# sco1 – Protein sco1 in Schizosaccharomyces pombe [O42899]

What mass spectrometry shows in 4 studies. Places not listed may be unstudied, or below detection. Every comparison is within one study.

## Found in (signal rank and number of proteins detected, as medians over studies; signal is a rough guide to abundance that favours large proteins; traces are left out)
cultured cells — no. 1600 of 2400 (3 studies, 1600 to 1700)

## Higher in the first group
phosphate-free medium for 12 h vs before starvation, in Schizosaccharomyces pombe whole-cell lysates: 1.4-fold
phosphate-free medium for 24 h vs before starvation, in Schizosaccharomyces pombe whole-cell lysates: 1.6-fold